Title: Proteins in serum-free conditioned medium from human A549 lung cancer cells (rows 1–268 of 4295)

A549 cells, derived from a human non-small cell lung carcinoma, were grown in serum-containing RPMI, washed, and left to condition serum-free RPMI for 24 hours. The medium was cleared of cells and concentrated before digestion. Such tumour secretomes were studied because they can push endothelial cells toward a mesenchymal state (endothelial-to-mesenchymal transition).

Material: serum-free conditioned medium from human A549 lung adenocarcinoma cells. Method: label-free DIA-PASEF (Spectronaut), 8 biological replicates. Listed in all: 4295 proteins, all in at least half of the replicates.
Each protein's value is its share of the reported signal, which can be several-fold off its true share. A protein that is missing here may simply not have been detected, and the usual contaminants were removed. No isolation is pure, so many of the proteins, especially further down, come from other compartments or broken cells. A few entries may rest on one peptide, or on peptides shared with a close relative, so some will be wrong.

rank,symbol,description,share (ppm),known location
1,IGFBP4,Insulin-like growth factor-binding protein 4,26000,secreted
2,ACTB,"Actin, cytoplasmic 1",26000,cytoplasm and cytoskeleton
3,PKM,Pyruvate kinase PKM,15000,cytoplasm and nucleus
4,LDHA,L-lactate dehydrogenase A chain,14000,cytoplasm
5,TPI1,Triosephosphate isomerase,12000,cytoplasm
6,UBB/UBC,Polyubiquitin-B,11000,cytoplasm and nucleus
7,CLU,Clusterin,11000,secreted and cytoplasm
8,AKR1B10,Aldo-keto reductase family 1 member B10,10000,lysosome and secreted
9,CST3,Cystatin-C,9100,secreted
10,TKT,Transketolase,8400,
11,NME2,Nucleoside diphosphate kinase B,8200,cytoplasm and cell projection
12,ALDOA,Fructose-bisphosphate aldolase A,8100,cytoplasm and myofibril
13,CFL1,Cofilin-1,8000,nucleus and cytoplasm
14,SERPINE1,Plasminogen activator inhibitor 1,7600,secreted
15,KRT8,"Keratin, type II cytoskeletal 8",7400,cytoplasm and nucleus
16,S100A6,Protein S100-A6,7300,nucleus and cytoplasm
17,ALDH1A1,Aldehyde dehydrogenase 1A1,7300,cytoplasm and cytosol
18,LDHB,L-lactate dehydrogenase B chain,6800,cytoplasm and mitochondrion
19,NQO1,NAD(P)H dehydrogenase [quinone] 1,6500,cytoplasm and cytosol
20,TGFBI,Transforming growth factor-beta-induced protein ig-h3,6400,secreted and extracellular space
21,HSP90AB1,Heat shock protein HSP 90-beta,6200,cytoplasm and melanosome
22,PFN1,Profilin-1,6200,cytoplasm and cytoskeleton
23,TXN,Thioredoxin,6200,nucleus and cytoplasm
24,AKR1B1,Aldo-keto reductase family 1 member B1,6200,cytoplasm
25,PRDX1,Peroxiredoxin-1,6200,cytoplasm and melanosome
26,PGD,"6-phosphogluconate dehydrogenase, decarboxylating",6200,cytoplasm
27,ANXA1,Annexin A1,5900,nucleus and cytoplasm
28,PSAP,Prosaposin,5900,lysosome and secreted
29,NUCB1,Nucleobindin-1,5600,Golgi and cytoplasm
30,AMPD3,AMP deaminase 3,5500,
31,FN1,Fibronectin,5500,secreted and extracellular space
32,PPIA,Peptidyl-prolyl cis-trans isomerase A,5400,cytoplasm and secreted
33,KRT18,"Keratin, type I cytoskeletal 18",5300,nucleus and cytoplasm
34,G6PD,Glucose-6-phosphate 1-dehydrogenase,5200,cytoplasm and cytosol
35,C1S,Complement C1s subcomponent,4900,secreted and cell surface
36,AKR1C1,Aldo-keto reductase family 1 member C1,4800,cytoplasm and cytosol
37,HSP90AA1,Heat shock protein HSP 90-alpha,4800,nucleus and cytoplasm
38,FLNA,Filamin-A,4700,cytoplasm and cell cortex
39,AKR1B15,Aldo-keto reductase family 1 member B15,4700,mitochondrion and cytoplasm
40,ACTBL2,Beta-actin-like protein 2,4600,cytoplasm and cytoskeleton
41,HSPA8,Heat shock cognate 71 kDa protein,4300,cytoplasm and melanosome
42,EEF1A1,Elongation factor 1-alpha 1,4300,cytoplasm and nucleus
43,GPI,Glucose-6-phosphate isomerase,4200,cytoplasm and secreted
44,PRSS23,Serine protease 23,4100,secreted
45,ANXA2,Annexin A2,4000,secreted and extracellular space
46,IGFBP7,Insulin-like growth factor-binding protein 7,4000,secreted
47,PGK1,Phosphoglycerate kinase 1,4000,cytoplasm and cytosol
48,HSPE1,"10 kDa heat shock protein, mitochondrial",3800,mitochondrion
49,YWHAE,14-3-3 protein epsilon,3500,nucleus and cytoplasm
50,CTSD,Cathepsin D,3400,lysosome and melanosome
51,YWHAZ,14-3-3 protein zeta/delta,3300,cytoplasm and melanosome
52,C3,Complement C3,3200,secreted and cell surface
53,TUBB4B,Tubulin beta-4B chain,3200,cytoplasm and cytoskeleton
54,LAMB1,Laminin subunit beta-1,3200,secreted and extracellular space
55,HSPA1A/HSPA1B,Heat shock 70 kDa protein 1A,3100,cytoplasm and nucleus
56,AGRN,Agrin,3000,secreted and extracellular space
57,RAN,GTP-binding nuclear protein Ran,3000,nucleus and cytoplasm
58,UCHL1,Ubiquitin carboxyl-terminal hydrolase isozyme L1,2900,cytoplasm and endoplasmic reticulum
59,LGALS3BP,Galectin-3-binding protein,2900,secreted and extracellular space
60,LAMA5,Laminin subunit alpha-5,2900,secreted and extracellular space
61,THBS1,Thrombospondin-1,2900,secreted and cell surface
62,PEBP1,Phosphatidylethanolamine-binding protein 1,2800,cytoplasm
63,ECPAS,Proteasome adapter and scaffold protein ECM29,2800,endoplasmic reticulum and endosome
64,EEF2,Elongation factor 2,2800,cytoplasm and nucleus
65,TAGLN2,Transgelin-2,2700,
66,TIMP2,Metalloproteinase inhibitor 2,2700,secreted
67,MDH1,"Malate dehydrogenase, cytoplasmic",2700,cytoplasm and cytosol
68,EIF5A,Eukaryotic translation initiation factor 5A-1,2700,cytoplasm and nucleus
69,H4C1,Histone H4,2600,nucleus and chromosome
70,TALDO1,Transaldolase,2600,nucleus and cytoplasm
71,CLSTN1,Calsyntenin-1,2600,postsynaptic cell membrane and endoplasmic reticulum
72,ADM,Pro-adrenomedullin,2600,secreted
73,CTSL,Procathepsin L,2500,lysosome and apical cell membrane
74,APP,Amyloid-beta precursor protein,2500,cell membrane and membrane
75,CRIP1,Cysteine-rich protein 1,2400,
76,PTMS,Parathymosin,2400,
77,FSTL1,Follistatin-related protein 1,2200,secreted
78,AXL,Tyrosine-protein kinase receptor UFO,2200,cell membrane
79,ACTN4,Alpha-actinin-4,2200,nucleus and cytoplasm
80,ACTG1,"Actin, cytoplasmic 2",2100,cytoplasm and cytoskeleton
81,BASP1,Brain acid soluble protein 1,2100,cell membrane and cell projection
82,RDX,Radixin,2100,cell membrane and cytoplasm
83,QSOX1,Sulfhydryl oxidase 1,2100,Golgi and secreted
84,SRGN,Serglycin,2100,cytoplasmic granule and cytolytic granule
85,CTSB,Cathepsin B,2000,lysosome and melanosome
86,H3C1/H3-3A/H3-4/…,Histone H3.1,2000,nucleus and chromosome
87,TMSB4X,Thymosin beta-4,2000,cytoplasm and cytoskeleton
88,LMNA,Prelamin-A/C,2000,nucleus and nucleoplasm
89,KIF21B,Kinesin-like protein KIF21B,2000,cytoplasm and cytoskeleton
90,PPARD,Peroxisome proliferator-activated receptor delta,1900,nucleus
91,PPIB,Peptidyl-prolyl cis-trans isomerase B,1900,virion and endoplasmic reticulum
92,COTL1,Coactosin-like protein,1900,cytoplasm and cytoskeleton
93,SERPINE2,Glia-derived nexin,1900,secreted and extracellular space
94,CLIC1,Chloride intracellular channel protein 1,1800,nucleus and cytoplasm
95,LAMC1,Laminin subunit gamma-1,1800,secreted and extracellular space
96,GSTO1,Glutathione S-transferase omega-1,1800,cytoplasm and cytosol
97,GGH,Gamma-glutamyl hydrolase,1800,secreted and extracellular space
98,SPP1,Osteopontin,1800,secreted
99,SDC1,Syndecan-1,1700,membrane and secreted
100,PDGFD,Platelet-derived growth factor D,1700,secreted
101,MSN,Moesin,1700,cell membrane and cytoplasm
102,CD44,CD44 antigen,1700,cell membrane and cell projection
103,TIMP1,Metalloproteinase inhibitor 1,1700,secreted
104,PGAM1,Phosphoglycerate mutase 1,1600,
105,ACLY,ATP-citrate synthase,1600,cytoplasm and cytosol
106,MIF,Macrophage migration inhibitory factor,1600,secreted and cytoplasm
107,P0DOX8,Immunoglobulin lambda-1 light chain,1600,secreted and cell membrane
108,CALM1/CALM2/CALM3,Calmodulin-1,1600,cytoplasm and cytoskeleton
109,AFAP1,Actin filament-associated protein 1,1600,cytoplasm and cytoskeleton
110,HSPA2,Heat shock-related 70 kDa protein 2,1600,cytoplasm and cytoskeleton
111,FLNB,Filamin-B,1600,cytoplasm and cell cortex
112,IGFBP6,Insulin-like growth factor-binding protein 6,1500,secreted
113,ENO1,Alpha-enolase,1500,cytoplasm and cell membrane
114,ADGRG6,Adhesion G-protein coupled receptor G6,1500,cell membrane
115,HNRNPA2B1,Heterogeneous nuclear ribonucleoproteins A2/B1,1500,nucleus and nucleoplasm
116,YWHAG,14-3-3 protein gamma,1500,cytoplasm and cytosol
117,FSCN1,Fascin,1500,cytoplasm and cytosol
118,YWHAB,14-3-3 protein beta/alpha,1500,cytoplasm and melanosome
119,TPM2,Tropomyosin beta chain,1500,cytoplasm and cytoskeleton
120,LGALS1,Galectin-1,1500,secreted and extracellular space
121,TMSB10,Thymosin beta-10,1400,cytoplasm and cytoskeleton
122,USP19,Ubiquitin carboxyl-terminal hydrolase 19,1400,endoplasmic reticulum
123,ANP32A,Acidic leucine-rich nuclear phosphoprotein 32 family member A,1400,nucleus and cytoplasm
124,NPC2,NPC intracellular cholesterol transporter 2,1400,secreted and endoplasmic reticulum
125,DKK1,Dickkopf-related protein 1,1400,secreted
126,CXCL5,C-X-C motif chemokine 5,1400,secreted
127,GAPDH,Glyceraldehyde-3-phosphate dehydrogenase,1400,cytoplasm and cytosol
128,IGFBP3,Insulin-like growth factor-binding protein 3,1300,secreted and nucleus
129,COL5A2,Collagen alpha-2(V) chain,1300,secreted and extracellular space
130,PDIA3,Protein disulfide-isomerase A3,1300,endoplasmic reticulum and melanosome
131,B2M,Beta-2-microglobulin,1300,secreted and cell surface
132,VCP,Transitional endoplasmic reticulum ATPase,1300,cytoplasm and cytosol
133,TRIP10,Cdc42-interacting protein 4,1300,cytoplasm and cytoskeleton
134,ATAD1,Outer mitochondrial transmembrane helix translocase,1300,mitochondrion and peroxisome
135,PRDX6,Peroxiredoxin-6,1300,cytoplasm and lysosome
136,RACK1,Small ribosomal subunit protein RACK1,1200,cell membrane and cytoplasm
137,NCL,Nucleolin,1200,nucleus and nucleolus
138,WDR1,WD repeat-containing protein 1,1200,cytoplasm and cytoskeleton
139,KRT7,"Keratin, type II cytoskeletal 7",1200,cytoplasm
140,SET,Protein SET,1200,cytoplasm and cytosol
141,GDI2,Rab GDP dissociation inhibitor beta,1200,cytoplasm and membrane
142,LASP1,LIM and SH3 domain protein 1,1200,cytoplasm and cell cortex
143,COL18A1,Collagen alpha-1(XVIII) chain,1200,secreted and extracellular space
144,NME1,Nucleoside diphosphate kinase A,1200,cytoplasm and nucleus
145,GOLM1,Golgi membrane protein 1,1100,Golgi
146,HINT1,Adenosine 5'-monophosphoramidase HINT1,1100,cytoplasm and nucleus
147,NRP1,Neuropilin-1,1100,secreted and mitochondrion
148,B4GALT1,"Beta-1,4-galactosyltransferase 1",1100,Golgi and cell membrane
149,EZR,Ezrin,1100,apical cell membrane and cell projection
150,H2AC11/H2AC20/H2AC18/…,Histone H2A type 1,1100,nucleus and chromosome
151,GNS,N-acetylglucosamine-6-sulfatase,1100,lysosome
152,GSR,"Glutathione reductase, mitochondrial",1100,mitochondrion and cytoplasm
153,GDI1,Rab GDP dissociation inhibitor alpha,1100,cytoplasm and Golgi
154,P4HB,Protein disulfide-isomerase,1100,endoplasmic reticulum and melanosome
155,KRT19,"Keratin, type I cytoskeletal 19",1100,
156,HEXA,Beta-hexosaminidase subunit alpha,1100,lysosome
157,IDH1,Isocitrate dehydrogenase [NADP] cytoplasmic,1100,cytoplasm and cytosol
158,ADAM10,Disintegrin and metalloproteinase domain-containing protein 10,1100,cell membrane and Golgi
159,EIF4A1,Eukaryotic initiation factor 4A-I,1100,cytoplasm and perinuclear region
160,ALCAM,CD166 antigen,1100,cell membrane and cell projection
161,HSPA5,Endoplasmic reticulum chaperone BiP,1100,endoplasmic reticulum and melanosome
162,GALNT2,Polypeptide N-acetylgalactosaminyltransferase 2,1100,Golgi and secreted
163,PCNA,Proliferating cell nuclear antigen,1100,nucleus
164,DAG1,Dystroglycan 1,1100,secreted and extracellular space
165,AHCY,Adenosylhomocysteinase,1100,cytoplasm and melanosome
166,RTN4RL2,Reticulon-4 receptor-like 2,1000,cell membrane and membrane raft
167,HSPG2,Basement membrane-specific heparan sulfate proteoglycan core protein,1000,secreted and extracellular space
168,PSMA7,Proteasome subunit alpha type-7,1000,cytoplasm and nucleus
169,VCL,Vinculin,1000,cell membrane and cell junction
170,TNFRSF12A,Tumor necrosis factor receptor superfamily member 12A,1000,membrane
171,TXNRD1,"Thioredoxin reductase 1, cytoplasmic",1000,cytoplasm and nucleus
172,KYNU,Kynureninase,1000,cytoplasm and cytosol
173,CTSZ,Cathepsin Z,1000,lysosome
174,UGDH,UDP-glucose 6-dehydrogenase,1000,
175,ALDH3A1,"Aldehyde dehydrogenase, dimeric NADP-preferring",1000,cytoplasm
176,TUBA4B,Tubulin-like protein alpha-4B,1000,cytoplasm and cytoskeleton
177,TK2,"Thymidine kinase 2, mitochondrial",990,mitochondrion
178,PLAU,Urokinase-type plasminogen activator,990,secreted
179,ACTA1,"Actin, alpha skeletal muscle",990,cytoplasm and cytoskeleton
180,HNRNPA1,Heterogeneous nuclear ribonucleoprotein A1,980,nucleus and cytoplasm
181,RPL10A,Large ribosomal subunit protein uL1,980,cytoplasm
182,EEF1G,Elongation factor 1-gamma,970,
183,DSTN,Destrin,970,
184,PA2G4,Proliferation-associated protein 2G4,960,cytoplasm and nucleus
185,SLC3A2,Amino acid transporter heavy chain SLC3A2,960,apical cell membrane and cell membrane
186,NTN4,Netrin-4,960,secreted and extracellular space
187,PLEC,Plectin,950,cytoplasm and cytoskeleton
188,GPC1,Glypican-1,950,cell membrane and endosome
189,YWHAQ,14-3-3 protein theta,950,cytoplasm
190,IGFBP1,Insulin-like growth factor-binding protein 1,940,secreted
191,PSMA1,Proteasome subunit alpha type-1,940,cytoplasm and nucleus
192,MDH2,"Malate dehydrogenase, mitochondrial",930,mitochondrion
193,LOXL2,Lysyl oxidase homolog 2,930,secreted and extracellular space
194,CSRP1,Cysteine and glycine-rich protein 1,930,nucleus
195,HSPD1,"60 kDa heat shock protein, mitochondrial",930,mitochondrion
196,SUMO2,Small ubiquitin-related modifier 2,920,nucleus and pml body
197,SOD1,Superoxide dismutase [Cu-Zn],910,cytoplasm and nucleus
198,APEX1,DNA repair nuclease/redox regulator APEX1,910,nucleus and nucleolus
199,HEXB,Beta-hexosaminidase subunit beta,900,lysosome and cytoplasmic vesicle
200,HSP90B1,Endoplasmin,890,endoplasmic reticulum and sarcoplasmic reticulum lumen
201,IGFBP2,Insulin-like growth factor-binding protein 2,890,secreted
202,SDF4,45 kDa calcium-binding protein,880,Golgi and cytoplasm
203,TXNDC17,Thioredoxin domain-containing protein 17,880,cytoplasm
204,HNRNPC,Heterogeneous nuclear ribonucleoproteins C1/C2,880,nucleus
205,FCGBP,IgGFc-binding protein,870,secreted
206,GOT2,"Aspartate aminotransferase, mitochondrial",840,mitochondrion and cell membrane
207,TUBB,Tubulin beta chain,840,cytoplasm and cytoskeleton
208,FKBP4,Peptidyl-prolyl cis-trans isomerase FKBP4,830,cytoplasm and cytosol
209,CNTN1,Contactin-1,830,cell membrane
210,UBA1,Ubiquitin-like modifier-activating enzyme 1,810,cytoplasm and mitochondrion
211,CDH2,Cadherin-2,810,cell membrane and sarcolemma
212,AKR1C3,Aldo-keto reductase family 1 member C3,810,cytoplasm
213,VIM,Vimentin,810,cytoplasm and cytoskeleton
214,CBR1,Carbonyl reductase [NADPH] 1,810,cytoplasm
215,ARPC4,Actin-related protein 2/3 complex subunit 4,810,cytoplasm and cytoskeleton
216,MYL6B,Myosin light chain 6B,800,
217,NRCAM,Neuronal cell adhesion molecule,800,cell membrane and cell projection
218,DPYSL2,Dihydropyrimidinase-related protein 2,790,cytoplasm and cytosol
219,TPM4,Tropomyosin alpha-4 chain,790,cytoplasm and cytoskeleton
220,PVR,Poliovirus receptor,790,cell membrane and secreted
221,PSMA6,Proteasome subunit alpha type-6,790,cytoplasm and nucleus
222,RPL12,Large ribosomal subunit protein uL11,780,cytoplasm
223,NPTX1,Neuronal pentraxin-1,780,secreted and cytoplasmic vesicle
224,RAD23B,UV excision repair protein RAD23 homolog B,770,nucleus and cytoplasm
225,NEDD8,Ubiquitin-like protein NEDD8,770,nucleus
226,FBLN1,Fibulin-1,770,secreted and extracellular space
227,TFRC,Transferrin receptor protein 1,750,cell membrane and melanosome
228,ANXA5,Annexin A5,750,
229,PCDHGB5,Protocadherin gamma-B5,750,cell membrane
230,SPTBN1,"Spectrin beta chain, non-erythrocytic 1",750,cytoplasm and cytoskeleton
231,ADAM9,Disintegrin and metalloproteinase domain-containing protein 9,750,cell membrane and secreted
232,CTNNA1,Catenin alpha-1,750,cytoplasm and cytoskeleton
233,AKR1C2,Aldo-keto reductase family 1 member C2,740,cytoplasm and cytosol
234,PSMA4,Proteasome subunit alpha type-4,740,cytoplasm and nucleus
235,CFD,Complement factor D,740,secreted
236,PABPC1,Polyadenylate-binding protein 1,740,cytoplasm and stress granule
237,PSMA5,Proteasome subunit alpha type-5,730,cytoplasm and nucleus
238,FUCA2,Plasma alpha-L-fucosidase,710,secreted
239,PFKP,"ATP-dependent 6-phosphofructokinase, platelet type",710,cytoplasm
240,GM2A,Ganglioside GM2 activator,710,lysosome
241,CCDC168,Leucine-rich repeat transmembrane protein CCDC168,710,membrane
242,RAB11B,Ras-related protein Rab-11B,700,recycling endosome membrane and cytoplasmic vesicle
243,ATP6AP1,V-type proton ATPase subunit S1,700,endoplasmic reticulum and cytoplasmic vesicle
244,YWHAH,14-3-3 protein eta,700,
245,TSKU,Tsukushi,690,secreted
246,COCH,Cochlin,680,secreted and extracellular space
247,PRMT1,Protein arginine N-methyltransferase 1,680,nucleus and nucleoplasm
248,AMIGO2,Amphoterin-induced protein 2,680,cell membrane and nucleus
249,PSMB5,Proteasome subunit beta type-5,680,cytoplasm and nucleus
250,C4A,Complement C4-A,670,secreted and synapse
251,ARHGDIA,Rho GDP-dissociation inhibitor 1,670,cytoplasm
252,B4GALT4,"Beta-1,4-galactosyltransferase 4",670,Golgi and secreted
253,CD109,CD109 antigen,670,cell membrane
254,CANT1,Soluble calcium-activated nucleotidase 1,670,endoplasmic reticulum and Golgi
255,EDN1,Endothelin-1,670,secreted
256,LTA4H,Leukotriene A-4 hydrolase,670,cytoplasm
257,GSTP1,Glutathione S-transferase P,660,cytoplasm and mitochondrion
258,TPP1,Tripeptidyl-peptidase 1,660,lysosome and melanosome
259,RPSA,Small ribosomal subunit protein uS2,660,cell membrane and cytoplasm
260,PDIA4,Protein disulfide-isomerase A4,660,endoplasmic reticulum and melanosome
261,TUBA1B,Tubulin alpha-1B chain,660,cytoplasm and cytoskeleton
262,NKTR,NK-tumor recognition protein,650,cell membrane
263,SLC7A5,Large neutral amino acids transporter small subunit 1,640,apical cell membrane and cell membrane
264,EIF6,Eukaryotic translation initiation factor 6,630,cytoplasm and nucleus
265,COL1A1,Collagen alpha-1(I) chain,630,secreted and extracellular space
266,PCSK1N,ProSAAS,630,secreted and Golgi
267,AHSA1,Activator of 90 kDa heat shock protein ATPase homolog 1,630,cytoplasm and cytosol
268,LTBP3,Latent-transforming growth factor beta-binding protein 3,620,secreted and extracellular space

IGFBP4, clusterin, cystatin C, PAI-1 (SERPINE1), TGFBI and fibronectin are classically secreted proteins near the top. Detoxifying enzymes such as AKR1B10, AKR1C1, ALDH1A1 and NQO1 are also prominent. Many highly ranked proteins are cytosolic, such as glycolytic enzymes, actin and chaperones, which probably reflects release from lysed cells or vesicles rather than classical secretion.